## ptx3a – pentraxin 3, long a in Danio rerio [ENSDARP00000089444]

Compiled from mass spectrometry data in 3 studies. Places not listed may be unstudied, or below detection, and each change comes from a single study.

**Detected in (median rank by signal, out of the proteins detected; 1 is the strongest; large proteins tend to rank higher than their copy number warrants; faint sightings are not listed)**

larva: no. 1900 of 6000 (1 study)
embryo: no. 3200 of 7700 (1 study)
atrium: no. 3300 of 5300 (1 study)
ventricle: no. 3300 of 5000 (1 study)